**Homo sapiens ZC3H4 (Zinc finger CCCH domain-containing protein 4) (entries 1 to 243 of 729)**

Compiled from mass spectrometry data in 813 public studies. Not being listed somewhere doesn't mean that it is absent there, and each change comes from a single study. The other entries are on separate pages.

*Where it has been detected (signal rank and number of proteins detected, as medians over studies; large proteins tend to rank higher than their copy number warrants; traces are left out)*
* lung microvascular endothelial cells	rank 150 of 4600 (1 study)
* soleus muscle	rank 500 of 5800 (1 study)
* HEK293T cells (Homo sapiens with Severe acute respiratory syndrome coronavirus 2)	rank 500 of 5200 (1 study)
* D283 Med cells	rank 840 of 9600 (1 study)
* JJN-3 cells	rank 940 of 8400 (1 study)
* RC-K8 cells	rank 970 of 7800 (1 study)
* 1BR3-hTERT cells	rank 960 of 7400 (1 study)
* OCI-Ly1 cells	rank 1000 of 7900 (1 study)
* mammary xenograft tumor (Homo sapiens with Mus musculus)	rank 1000 of 8100 (1 study)
* MCF7 and T47D cells	rank 1000 of 7400 (1 study)
* MD55A3 cells	rank 1100 of 7700 (1 study)
* Flp-In T-REx 293 cells	rank 1200 of 8300 (1 study)
* CD34+ hematopoietic stem/progenitor cells	rank 1100 of 7000 (1 study)
* TEX cells	rank 1100 of 6800 (1 study)
* NCI-H929 cells	rank 1200 of 8500 (1 study)
* KYSE-270 cells	rank 1200 of 8300 (1 study)
* tumor	rank 1100 of 6200 (1 study)
* spleen	rank 860 of 3200 (1 study)
* iPSC-derived neural cells	rank 1400 of 8300 (1 study)
* COR-L24 cells	rank 1400 of 8500 (1 study)
* peripheral blood AML blasts	rank 1200 of 5500 (1 study)
* HaCaT cells (Homo sapiens with Human alphaherpesvirus 1)	rank 1200 of 5800 (1 study)
* SEM cells	rank 1500 of 8100 (1 study)
* KBM-7 cells	rank 1400 of 7500 (1 study)
* U1 cells (Homo sapiens with Human immunodeficiency virus 1)	rank 1300 of 6400 (1 study)
* MAST109 cells	rank 1600 of 8700 (1 study)
* peripheral blood leukocytes	rank 1100 of 4100 (1 study)
* Hs 578T cells	rank 1300 of 5500 (1 study)
* cancer cell lines	rank 1400 of 6900 (2 studies, 970 to 1900)
* TT cells	rank 1500 of 8100 (1 study)
* Mast97 cells	rank 1600 of 8700 (1 study)
* iPSC-derived neuronal cells	rank 1500 of 7600 (1 study)
* A549 cells (Homo sapiens with Severe acute respiratory syndrome coronavirus 2)	rank 1300 of 6000 (2 studies, 920 to 1800)
* SU.86.86 cells	rank 1500 of 7900 (1 study)
* SNU-C5 cells (Homo sapiens with Escherichia coli)	rank 1700 of 9100 (1 study)
* pancreatic cancer cell lines	rank 1000 of 3500 (1 study)
* OCI-AML2 cells	rank 1300 of 5200 (2 studies, 820 to 1800)
* hESC-derived organoids	rank 1500 of 7200 (1 study)
* ERα-CALUX cells	rank 1300 of 4700 (1 study)
* HLE-B3 cells	rank 1300 of 4600 (1 study)
* THP-1 macrophages (Homo sapiens with Vaccinia virus)	rank 1600 of 7200 (1 study)
* HFFF-TERT fibroblasts (Homo sapiens with Human betaherpesvirus 5)	rank 1500 of 7000 (2 studies, 1400 to 1700)
* CD8+ T cells	rank 970 of 2600 (1 study)
* SNU-C5 cells	rank 1700 of 8000 (1 study)
* embryonic stem cells	rank 1600 of 7100 (6 studies, 1000 to 3100)
* MOLT-4 cells	rank 1400 of 5600 (2 studies, 1100 to 1700)
* lymphoblastoid cells	rank 1200 of 3600 (2 studies, 1100 to 1300)
* lymphoma cell lines	rank 1900 of 9100 (1 study)
* embryoid bodies	rank 1700 of 7200 (1 study)
* acute myeloid leukemia cells	rank 1300 of 4300 (1 study)
* conventional CD4+ T cells	rank 1100 of 3000 (1 study)
* regulatory T cells	rank 1100 of 3100 (1 study)
* MDA-MB-435 cells	rank 900 of 2000 (1 study)
* Kasumi-1 cells	rank 1300 of 4500 (3 studies, 1100 to 2400)
* hTERT RPE-1 cells	rank 1800 of 7800 (2 studies, 1300 to 2300)
* KG-1a cells	rank 1600 of 6000 (1 study)
* head and neck squamous cell carcinoma tumor	rank 2000 of 9200 (1 study)
* stem cell-derived cerebral organoids	rank 1500 of 5600 (1 study)
* JeKo-1 cells	rank 1500 of 5500 (1 study)
* 3D bone model	rank 1200 of 3300 (1 study)
* B-ALL cells	rank 890 of 1800 (1 study)
* GSC456 glioblastoma stem cells	rank 1700 of 7000 (1 study)
* 1321N1 cells	rank 2200 of 11000 (1 study)
* SW1990 cells	rank 1800 of 7000 (1 study)
* MV4-11 cells	rank 1700 of 6300 (6 studies, 550 to 3700)
* OPM-2 cells	rank 1900 of 8100 (1 study)
* CD3+ T cells	rank 1200 of 3100 (1 study)
* KCNR cells	rank 2000 of 8700 (1 study)
* LS180 cells	rank 2200 of 11000 (1 study)
* Ewing sarcoma cells	rank 1800 of 7300 (1 study)
* peripheral blood leukemia cells	rank 1600 of 5600 (3 studies, 1100 to 1900)
* CD4+CCR6+ T cells	rank 1500 of 5000 (1 study)
* skin-derived mast cells	rank 1400 of 4100 (1 study)
* memory T cells	rank 1600 of 5500 (1 study)
* naive T cells	rank 1600 of 5400 (1 study)
* SK-OV-3 cells	rank 1400 of 3900 (3 studies, 630 to 2900)
* HaCaT cells	rank 1700 of 5800 (5 studies, 1300 to 3700)
* urothelial cells (Homo sapiens with BK polyomavirus)	rank 1900 of 7500 (1 study)
* renal proximal tubular epithelial cells	rank 1900 of 7500 (1 study)
* fibroblasts (Homo sapiens with Murine respirovirus)	rank 1900 of 7300 (1 study)
* AML blasts	rank 1600 of 5000 (1 study)
* NALM-6 cells	rank 2000 of 8100 (1 study)
* T2 cells	rank 1500 of 4700 (1 study)
* H9 embryonic stem cells	rank 1500 of 4600 (1 study)
* NT2-D1 cells	rank 1600 of 4800 (1 study)
* urothelial cells	rank 2000 of 7500 (1 study)
* MEL202 R625G-DEG cells	rank 2000 of 7900 (1 study)
* LM2 cells	rank 2000 of 7400 (1 study)
* HT-1080 cells	rank 2100 of 8200 (3 studies, 1800 to 2700)
* AMO-1 cells	rank 1700 of 5300 (1 study)
* lentoid bodies	rank 2100 of 8700 (1 study)
* ALL-SIL cells	rank 1300 of 3300 (1 study)
* pericytes (Homo sapiens with Severe acute respiratory syndrome coronavirus 2)	rank 1900 of 6500 (1 study)
* thymus	rank 1300 of 3100 (1 study)
* BeWo b30 cells	rank 1500 of 4000 (1 study)
* A549 cells (Homo sapiens with Simian adenovirus Y25 with Severe acute respiratory syndrome coronavirus 2)	rank 1900 of 6400 (1 study)
* induced pluripotent stem cells	rank 2000 of 7500 (16 studies, middle half 1800 to 2200)
* HT-29 cells	rank 1900 of 6800 (5 studies, 160 to 3700)
* HK-2 cells (Homo sapiens with Severe acute respiratory syndrome coronavirus 2)	rank 1500 of 4300 (1 study)
* LM3 cells	rank 1700 of 5300 (1 study)
* NCI-H1568 cells	rank 2000 of 7200 (1 study)
* U937 cells	rank 1700 of 5400 (6 studies, 980 to 2000)
* renal proximal tubular epithelial cells (Homo sapiens with BK polyomavirus)	rank 2100 of 7500 (1 study)
* H292 cells	rank 970 of 1700 (1 study)
* Patu-T cells	rank 1300 of 2800 (1 study)
* LP-1 cells	rank 2200 of 8100 (1 study)
* NT2 cells	rank 1900 of 6100 (2 studies, 850 to 2900)
* pericytes (Homo sapiens with Human immunodeficiency virus 1 with Severe acute respiratory syndrome coronavirus 2)	rank 1900 of 6500 (1 study)
* VCaP cells	rank 1900 of 6300 (2 studies, 1400 to 2400)
* hematopoietic stem cells	rank 1400 of 3500 (1 study)
* H1975 cells	rank 1300 of 3000 (1 study)
* SK-MEL-28 cells	rank 2000 of 7000 (2 studies, 1900 to 2200)
* KM12L4a cells	rank 1800 of 5600 (1 study)
* mammary epithelial and breast cancer cell lines	rank 1600 of 4300 (1 study)
* NCI-H292 cells	rank 1900 of 6000 (1 study)
* P12-ICHIKAWA cells	rank 1400 of 3300 (1 study)
* HSB-2 cells	rank 1400 of 3300 (1 study)
* 451Lu cells	rank 1600 of 4000 (1 study)
* SIG-M5 cells	rank 1900 of 5800 (1 study)
* OCI-AML5 cells	rank 1900 of 5900 (1 study)
* pancreatic neuroendocrine neoplasm	rank 2100 of 7000 (1 study)
* cervical squamous cell carcinoma cells	rank 2000 of 6300 (1 study)
* Hep3B2.1-7 cells	rank 2100 of 6600 (1 study)
* H4 cells	rank 1800 of 5100 (1 study)
* RS4;11 cells	rank 1900 of 5800 (1 study)
* RKO cells	rank 2000 of 6500 (6 studies, 1300 to 2400)
* HPAC cells	rank 2000 of 6100 (1 study)
* iPSC-derived endothelial cells	rank 2100 of 6700 (1 study)
* AC16 cells (Homo sapiens with Severe acute respiratory syndrome coronavirus 2)	rank 1700 of 4400 (1 study)
* PL-21 cells	rank 2000 of 5700 (1 study)
* EOL-1 cells	rank 2000 of 5900 (1 study)
* neural stem cells	rank 2400 of 8400 (2 studies)
* monocytes	rank 1500 of 3400 (2 studies, 1200 to 1800)
* activated CD4+ T cells	rank 1500 of 3400 (1 study)
* UT-7 cells	rank 2000 of 5900 (1 study)
* induced regulatory T cells	rank 1500 of 3500 (1 study)
* SET-2 cells	rank 2000 of 5900 (1 study)
* ARPE-19 cells	rank 2400 of 8300 (1 study)
* THP-1 cells	rank 1900 of 5100 (15 studies, middle half 1500 to 2200)
* A431/CCKBR cells	rank 1600 of 3500 (1 study)
* SK-N-BE(2) cells (Homo sapiens with Human alphaherpesvirus 3)	rank 2000 of 5600 (1 study)
* peripheral blood mononuclear cells	rank 2000 of 6100 (4 studies, 1300 to 3300)
* SH-SY5Y cells	rank 2300 of 7500 (13 studies, middle half 1800 to 2400)
* HEL92.1.7 cells	rank 2000 of 5800 (1 study)
* MOLM-13 cells	rank 2000 of 5800 (3 studies, 1400 to 3500)
* A549-ACE2 cells (Homo sapiens with Severe acute respiratory syndrome coronavirus 2)	rank 2000 of 5700 (3 studies, 1500 to 2600)
* gastric cancer cell lines	rank 2300 of 7500 (1 study)
* K562 cells	rank 2100 of 6100 (21 studies, middle half 1700 to 2400)
* HEK293T cells	rank 2000 of 5700 (37 studies, middle half 1600 to 2500)
* CD4+ T cells	rank 2300 of 7700 (3 studies, 1100 to 3100)
* PNT1A cells	rank 1900 of 5300 (1 study)
* CCRF-CEM cells	rank 1600 of 3600 (1 study)
* RCC4 cells	rank 2100 of 6300 (1 study)
* TIG-3 cells	rank 2200 of 6700 (1 study)
* mesenchymal stem cells	rank 2200 of 6900 (2 studies, 1900 to 2500)
* tonsil	rank 1900 of 5000 (1 study)
* K029A cells	rank 2200 of 6600 (1 study)
* HFFF-TERT fibroblasts	rank 2200 of 6900 (2 studies, 2100 to 2400)
* mesangial cells	rank 2200 of 6800 (1 study)
* C-28/I2 cells	rank 1700 of 3800 (1 study)
* Ewing sarcoma xenograft tumors (Homo sapiens with Mus musculus)	rank 2000 of 5600 (1 study)
* WM-266-4 cells	rank 1300 of 2500 (1 study)
* neural progenitor cells	rank 2300 of 7300 (3 studies, 2200 to 2400)
* MDA-MB-468 cells	rank 2200 of 6700 (3 studies, 1800 to 2300)
* A549-ACE2 cells (Homo sapiens with Severe acute respiratory syndrome-related coronavirus)	rank 2100 of 5700 (1 study)
* fibroblasts (Homo sapiens with Human betaherpesvirus 5)	rank 2300 of 6900 (1 study)
* cultured breast cell line	rank 2300 of 6900 (1 study)
* SCC13 cells	rank 1800 of 4400 (1 study)
* KARPAS-45 cells	rank 1600 of 3400 (1 study)
* MOLT-16 cells	rank 1600 of 3400 (1 study)
* meninges	rank 1500 of 3100 (1 study)
* A549-ACE2 cells	rank 2100 of 5700 (3 studies, 1600 to 2600)
* SW620 cells	rank 2300 of 6700 (4 studies, 1600 to 4100)
* low-grade serous ovarian carcinoma cell lines	rank 2100 of 5500 (1 study)
* BT-549 cells	rank 2300 of 7000 (3 studies, 1300 to 2400)
* OCI-AML3 cells	rank 1800 of 4300 (3 studies, 960 to 2200)
* HPB-ALL cells	rank 1600 of 3200 (1 study)
* HUVEC-CS cells	rank 2200 of 5900 (1 study)
* telencephalic organoids	rank 2200 of 5900 (1 study)
* umbilical cord blood	rank 1300 of 2200 (1 study)
* colon cancer cells	rank 2200 of 6100 (1 study)
* HFFF-TERT fibroblasts (Homo sapiens with Vaccinia virus)	rank 2400 of 6900 (2 studies, 2200 to 2500)
* A549 cells (Homo sapiens with Influenza B virus)	rank 2100 of 5300 (1 study)
* NB4 cells	rank 2000 of 4900 (2 studies, 1700 to 2300)
* SKOV3-IP1 cells	rank 2300 of 6300 (1 study)
* H1792 cells	rank 1500 of 2900 (1 study)
* H460 cells	rank 2000 of 4800 (2 studies, 1200 to 2700)
* HMy2.C1R cells	rank 2500 of 7700 (1 study)
* LOUCY cells	rank 1700 of 3600 (1 study)
* Calu-3 cells (Homo sapiens with Severe acute respiratory syndrome coronavirus 2)	rank 2500 of 7400 (4 studies, 2100 to 3500)
* iPSC-derived neurons	rank 2400 of 6800 (6 studies, 2000 to 4500)
* NBL-S cells	rank 1800 of 3900 (1 study)
* CD34+ bone marrow cells	rank 1800 of 4100 (1 study)
* NB1 cells	rank 2600 of 8300 (2 studies, 1300 to 3900)
* GP2d cells	rank 2300 of 6200 (1 study)
* MM6 cells	rank 2200 of 5900 (1 study)
* Ramos cells	rank 2200 of 5500 (4 studies, 650 to 2200)
* SK-N-SH cells	rank 1700 of 3300 (1 study)
* Jurkat cells	rank 2300 of 6500 (15 studies, middle half 1900 to 2700)
* SUIT-2.028 cells	rank 1200 of 1700 (1 study)
* A375 cells	rank 2300 of 6000 (13 studies, middle half 2100 to 2800)
* SK-N-SH cells (Homo sapiens with Japanese encephalitis virus)	rank 1700 of 3200 (1 study)
* THP-1 cells (Homo sapiens with Semliki Forest virus)	rank 2100 of 4900 (1 study)
* Mono-Mac-6 cells	rank 2300 of 6000 (1 study)
* 293T cells	rank 2600 of 7600 (1 study)
* T-ALL cells	rank 2500 of 7500 (1 study)
* ventricular zone	rank 1500 of 2600 (1 study)
* HEK293 cells	rank 2400 of 6600 (39 studies, middle half 2000 to 3000)
* PEER cells	rank 1700 of 3400 (1 study)
* 293T cells (Homo sapiens with Severe acute respiratory syndrome coronavirus 2)	rank 2600 of 7600 (1 study)
* pluripotent stem cell-derived neurons	rank 1900 of 4100 (1 study)
* VL-17A cells	rank 2300 of 6100 (1 study)
* melanoma tumor	rank 1500 of 2700 (1 study)
* SD-1 cells	rank 2200 of 5700 (1 study)
* HFFF2 cells (Homo sapiens with Human betaherpesvirus 5)	rank 2400 of 6800 (1 study)
* HL-60 cells	rank 2200 of 5500 (4 studies, 1500 to 3200)
* A549 cells	rank 2400 of 6300 (25 studies, middle half 1400 to 2700)
* A-498 cells	rank 2600 of 7400 (1 study)
* SK-N-BE(2) cells	rank 2400 of 6600 (2 studies, 1800 to 3000)
* SKM-1 cells	rank 2300 of 6000 (1 study)
* PeTa cells	rank 1800 of 3700 (1 study)
* DAOY cells	rank 2300 of 5900 (2 studies, 1400 to 3300)
* neural stem cell spheroids	rank 1600 of 2600 (1 study)
* ACH-3P cells	rank 1500 of 2600 (1 study)
* medulloblastoma	rank 2600 of 7700 (2 studies, 2200 to 3100)
* ES-2 cells	rank 2100 of 4800 (1 study)
* naive pluripotent stem cells	rank 2000 of 4300 (1 study)
* SK-N-SH cells (Homo sapiens with Severe acute respiratory syndrome coronavirus 2)	rank 2100 of 4600 (1 study)
* MIA PaCa-2 cells	rank 2400 of 6100 (8 studies, middle half 1900 to 3100)
* fibroblasts (Homo sapiens with human cytomegalovirus)	rank 2500 of 6600 (1 study)
* iPSC-derived microglia	rank 2400 of 6500 (1 study)
* Huh7 cells (Homo sapiens with MERS coronavirus)	rank 2500 of 6900 (1 study)
* MCF-7 cells	rank 2400 of 6400 (21 studies, middle half 2100 to 2700)
* mature monocyte-derived dendritic cells (Homo sapiens with human herpesvirus 1)	rank 1900 of 3800 (1 study)
* A549 cells (Homo sapiens with Human adenovirus C serotype 5)	rank 2300 of 5600 (1 study)
* A375R cells	rank 2300 of 5600 (1 study)
* A431 cells	rank 2700 of 8000 (2 studies, 1900 to 3600)
* SUP-T1 cells	rank 1700 of 3100 (1 study)
* iPSC-derived cardiomyocytes	rank 2100 of 4900 (4 studies, 1500 to 3100)
* ME-1 cells	rank 2300 of 5800 (1 study)
* luminal progenitor cells	rank 2300 of 5800 (1 study)
* iPSC-derived retinal pigment epithelium	rank 2700 of 7600 (1 study)
* 22Rv1 cells	rank 2300 of 5600 (4 studies, 1500 to 4000)